Title: Adat1, tRNA-specific adenosine deaminase 1 in Mus musculus

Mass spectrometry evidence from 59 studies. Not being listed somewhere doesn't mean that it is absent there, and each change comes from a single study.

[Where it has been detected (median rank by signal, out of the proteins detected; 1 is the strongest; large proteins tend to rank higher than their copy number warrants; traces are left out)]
- ML-1 cells [no. 3100 of 7000 (1 study)]
- retinal progenitor cells [no. 2700 of 4700 (1 study)]
- CGR8 cells [no. 3100 of 6000 (1 study)]
- embryonic stem cells [no. 3200 of 5500 (14 studies, middle half 3000 to 3800)]
- BV-2 cells [no. 3700 of 7100 (2 studies, 2400 to 5000)]
- embryo head [no. 3900 of 7400 (1 study)]
- activated CD4+ T cells [no. 3000 of 4400 (1 study)]
- pluripotent stem cells [no. 3800 of 7000 (1 study)]
- IMG microglial cells [no. 4200 of 8100 (1 study)]
- spinal cord stem cell cultures [no. 4200 of 7700 (1 study)]
- B cells [no. 4200 of 7000 (2 studies, 3800 to 4500)]
- neuroblastoma tumor [no. 4500 of 8200 (2 studies, 3600 to 5400)]
- posterior presomitic mesoderm [no. 4300 of 7400 (1 study)]
- NSC-34 cells [no. 4000 of 6300 (1 study)]
- MH22a cells [no. 4100 of 6300 (1 study)]
- blood progenitor cells [no. 4700 of 8300 (1 study)]
- somites [no. 4500 of 7500 (1 study)]
- anterior presomitic mesoderm [no. 4600 of 7500 (1 study)]
- CD4+ T cells [no. 4600 of 7400 (2 studies, 4100 to 5200)]
- Th2 cells [no. 4600 of 7200 (1 study)]
- CD8+ T cells [no. 4600 of 7100 (5 studies, 4000 to 5400)]
- primary neurons [no. 5300 of 9200 (1 study)]
- immortalized bone marrow-derived macrophages [no. 4400 of 6300 (1 study)]
- embryonic fibroblasts [no. 5500 of 8600 (2 studies, 4900 to 6100)]
- liver [no. 5600 of 8600 (3 studies, 3600 to 7100)]

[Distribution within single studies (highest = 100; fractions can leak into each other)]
- fractions of neural stem cells: cytosol 100, whole 43

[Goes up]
- MYCi361 vs untreated, both activated [primary B cells from mouse lymph nodes]: 1.8× (n=3)
- 2iL to serum/LIF for 7 days vs 2iL [mouse E14Tg2a embryonic stem cells]: 1.7× (n=3)
- epiblast-like cells (48 h differentiation) vs naive embryonic stem cells, both wild type [epiblast-like cells differentiated for 48 h from mouse J1 embryonic stem cells vs naive mouse J1 embryonic stem cells cultured in 2i/LIF]: 1.5× (n=3)

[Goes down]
- activated vs naive [primary B cells from mouse lymph nodes]: 2.7× (n=3)
- CYLD-deficient vs wild-type, day 3 of reprogramming [mouse embryonic fibroblasts and early iPSC colonies during reprogramming with Yamanaka factors]: 2× (n=3)
- CYLD-deficient vs wild-type, day 4 of reprogramming [mouse embryonic fibroblasts and early iPSC colonies during reprogramming with Yamanaka factors]: 1.7× (n=3)
- dTAG-V1 (24 h) vs DMSO [ZFP143-FKBP knock-in E14 mouse embryonic stem cells]: 1.7× (n=4)
- LPS (12 h) vs untreated [immortalised bone marrow-derived macrophages (iBMDM) from mice, control sgRNA]: 1.6× (n=4)
- 4 weeks vs 1 week of age [kidney of C57BL/6J mice]: 3× (n=10)
- postnatal day 5 vs day 2 [oocytes isolated from mouse ovaries]: 4.7× (n=6)

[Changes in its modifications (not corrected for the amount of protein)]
- S191 phosphorylation (Q9JHI2): insulin stimulation vs no insulin, both untreated [3T3-L1 adipocytes differentiated in culture from fibroblasts]: 3× higher (n=4)
- S191 phosphorylation (Q9JHI2): insulin (100 nM, 10 min) vs no insulin, in control cells [mouse 3T3-L1 adipocytes differentiated in culture]: 3.7× higher (n=6)
- S191 phosphorylation (Q9JHI2): insulin (100 nM, 10 min) vs no insulin, in dexamethasone-treated cells [mouse 3T3-L1 adipocytes differentiated in culture]: 5.7× higher (n=4)
- S191 phosphorylation (Q9JHI2): insulin (100 nM, 10 min) vs no insulin, in TNF-treated cells [mouse 3T3-L1 adipocytes differentiated in culture]: 2.8× higher (n=4)
- S191 phosphorylation (Q9JHI2): insulin (100 nM, 10 min) vs no insulin, in MPQ-treated cells [mouse 3T3-L1 adipocytes differentiated in culture]: 3.5× higher (n=4)
- S191 phosphorylation (Q9JHI2): chronic insulin vs untreated, both insulin-stimulated [mouse 3T3-L1 adipocytes differentiated in culture]: 3.4× lower (n=4)
- S191 phosphorylation (Q9JHI2): EPO vs untreated, wild-type JAK2 [mouse Ba/F3 pro-B cells expressing JAK2]: 2.5× higher (n=4)
- S191 phosphorylation (Q9JHI2): ruxolitinib and EPO vs EPO alone, wild-type JAK2 [mouse Ba/F3 pro-B cells expressing JAK2]: 1.7× lower (n=4)
- S191 phosphorylation (Q9JHI2): quizartinib (24 h) vs untreated [mouse Ba/F3 cells expressing FLT3-ITD with the insertion in the juxtamembrane domain]: 1.5× lower (n=4)
- S191 phosphorylation (Q9JHI2): 32 °C vs 37 °C, both in 350 mOsm/l medium [quiescent primary lung fibroblasts from mice, grown to confluence in culture]: 1.7× lower (n=2)
- S207 phosphorylation (Q9JHI2): EPO vs untreated, wild-type JAK2 [mouse Ba/F3 pro-B cells expressing JAK2]: quantified only in WT EPO (n=4)
- S207 phosphorylation (Q9JHI2): ruxolitinib and EPO vs EPO alone, wild-type JAK2 [mouse Ba/F3 pro-B cells expressing JAK2]: quantified only in WT EPO (n=4)